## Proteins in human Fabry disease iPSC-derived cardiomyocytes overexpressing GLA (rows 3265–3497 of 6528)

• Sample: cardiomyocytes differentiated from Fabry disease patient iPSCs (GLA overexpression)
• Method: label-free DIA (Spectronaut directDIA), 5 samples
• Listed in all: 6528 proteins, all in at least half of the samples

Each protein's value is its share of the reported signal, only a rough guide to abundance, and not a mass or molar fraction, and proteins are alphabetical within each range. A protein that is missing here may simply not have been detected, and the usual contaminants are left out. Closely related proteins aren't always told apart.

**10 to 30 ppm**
gene,accession
ABCF2,Q9UG63
ABI2,Q9NYB9
ADAM9,Q13443
ADARB1,P78563
AFAP1,Q8N556
AKAP17A,Q02040
ALG5,Q9Y673
ALKBH5,Q6P6C2
ANPEP,P15144
AP1S1,P61966
ARFGEF1,Q9Y6D6
ARHGEF10,O15013
ARL2,P36404
ARL6IP4,Q66PJ3
ARMC9,Q7Z3E5
ARMCX1,Q9P291
ASAP1,Q9ULH1
ASH2L,Q9UBL3
ATL2,Q8NHH9
ATM,Q13315
ATP2C1,P98194
B3GLCT,Q6Y288
BABAM2,Q9NXR7
BCL7C,Q8WUZ0
BET1,O15155
BNIP1,Q12981
BRAF,P15056
BSDC1,Q9NW68
C12orf57,Q99622
CAMK2B,Q13554
CC2D1A,Q6P1N0
CD46,P15529
CDC42EP2,O14613
CDKN1A,P38936
CDKN1C,P49918
CEMIP2,Q9UHN6
CFAP20,Q9Y6A4
CMC2,Q9NRP2
COG5,Q9UP83
COL15A1,P39059
COMMD4,Q9H0A8
COMMD7,Q86VX2
CORO2A,Q92828
CPSF3,Q9UKF6
CPXM1,Q96SM3
CRABP1,P29762
CRELD2,Q6UXH1
CUX1,P39880
DCAF7,P61962
DENND4C,Q5VZ89
DERA,Q9Y315
DMAC2L,Q99766
DNAJA4,Q8WW22
DOCK5,Q9H7D0
DUSP12,Q9UNI6
EARS2,Q5JPH6
EGFLAM,Q63HQ2
EIF4ENIF1,Q9NRA8
ELP1,O95163
EOGT,Q5NDL2
ERBB2,P04626
ERI3,O43414
ERVK3-1,B3KNS4
EXOSC10,Q01780
EXOSC8,Q96B26
EXTL3,O43909
FAM120A,Q9NZB2
FECH,P22830
FHIP1B,Q8N612
FOXK1,P85037
FRZB,Q92765
FUT11,Q495W5
FYCO1,Q9BQS8
GAK,O14976
GALM,Q96C23
GATA6,Q92908
GCAT,O75600
GCC1,Q96CN9
GLS,B8ZZA8
GPHN,Q9NQX3
GPT2,Q8TD30
GRK2,P25098
GRN,P28799
GRWD1,Q9BQ67
HACD1,B0YJ81
HAT1,O14929
HEBP2,Q9Y5Z4
HEPH,Q9BQS7
HIKESHI,Q53FT3
HMGCL,P35914
HSBP1,O75506
HTATSF1,O43719
IL18,Q14116
IMPACT,Q9P2X3
ITM2C,Q9NQX7
IVNS1ABP,Q9Y6Y0
KCMF1,Q9P0J7
KCTD21,Q4G0X4
KIDINS220,Q9ULH0
KIRREL1,Q96J84
L3HYPDH,Q96EM0
LAMTOR2,Q9Y2Q5
LDAH,Q9H6V9
LEMD2,Q8NC56
LEMD3,Q9Y2U8
LRATD2,Q96KN1
LRRC1,Q9BTT6
LSAMP,Q13449
LSM12,Q3MHD2
MAPK9,P45984
MCEE,Q96PE7
MFSD10,Q14728
MIPEP,Q99797
MLIP,Q5VWP3
MMP15,P51511
MPC2,O95563
MRPL55,Q7Z7F7
MRPS14,O60783
MRPS6,P82932
MSMO1,Q15800
MTFP1,Q9UDX5
MVK,Q03426
MYLK,Q15746
NAAA,Q02083
NACC1,Q96RE7
NAT1,P18440
NCKIPSD,Q9NZQ3
NCOA5,Q9HCD5
NDUFAF3,Q9BU61
NELFB,Q8WX92
NENF,Q9UMX5
NPM3,O75607
NTPCR,Q9BSD7
NUMBL,Q9Y6R0
OGA,O60502
OPLAH,O14841
OSBPL9,Q96SU4
PAK4,O96013
PDCD11,Q14690
PDE12,Q6L8Q7
PHYHD1,Q5SRE7
PIEZO1,Q92508
PLBD1,Q6P4A8
PLCG1,P19174
POGLUT1,Q8NBL1
PPP1R14A,Q96A00
PPP2R5A,Q15172
PPP6C,O00743
PRMT9,Q6P2P2
PRRC2C,Q9Y520
PTRH2,Q9Y3E5
PUDP,Q08623
QRICH1,Q2TAL8
RAB24,Q969Q5
RAB27A,P51159
RAD21,O60216
RFC5,P40937
RFK,Q969G6
RHOG,P84095
RIMOC1,A6NDU8
RPRD1A,Q96P16
RRM2B,Q7LG56
RRP15,Q9Y3B9
RTKN,Q9BST9
RUSF1,Q96GQ5
RWDD1,Q9H446
RWDD4,Q6NW29
SAMD4B,Q5PRF9
SAP30BP,Q9UHR5
SARM1,Q6SZW1
SCPEP1,Q9HB40
SDC2,P34741
SDF2,Q99470
SDSL,Q96GA7
SELENON,Q9NZV5
SF3A2,Q15428
SF3B5,Q9BWJ5
SH3BGRL2,Q9UJC5
SH3BP4,Q9P0V3
SH3KBP1,Q96B97
SHTN1,A0MZ66
SIGMAR1,Q99720
SIPA1,Q96FS4
SLC25A22,Q9H936
SLC26A2,P50443
SLC39A10,Q9ULF5
SLIT3,O75094
SPIN1,Q9Y657
SPPL2A,Q8TCT8
SPR,P35270
SPRY4,Q9C004
SQLE,Q14534
SRRM1,Q8IYB3
SSU72,Q9NP77
STON1,Q9Y6Q2
STX6,O43752
SYNE3,Q6ZMZ3
SYNGR1,O43759
TAB2,Q9NYJ8
TAF7,Q15545
TBC1D13,Q9NVG8
TBC1D17,Q9HA65
TBC1D23,Q9NUY8
TBL1XR1,Q9BZK7
TFB1M,Q8WVM0
TIMM9,Q9Y5J7
TIMMDC1,Q9NPL8
TM9SF3,Q9HD45
TMLHE,Q9NVH6
TPMT,P51580
TPRKB,Q9Y3C4
TRADD,Q15628
TRIM25,Q14258
TRIP4,Q15650
TSC22D1,Q15714
TSEN34,Q9BSV6
TTC1,Q99614
TTC19,Q6DKK2
TUBGCP3,Q96CW5
TXLNA,P40222
TXLNB,Q8N3L3
USP48,Q86UV5
UTP4,Q969X6
VPS26C,O14972
VPS39,Q96JC1
VTI1B,Q9UEU0
WDR5,P61964
WWTR1,Q9GZV5
XPNPEP3,Q9NQH7
YIPF3,Q9GZM5
YIPF6,Q96EC8
ZC3HAV1L,Q96H79
ZNF428,Q96B54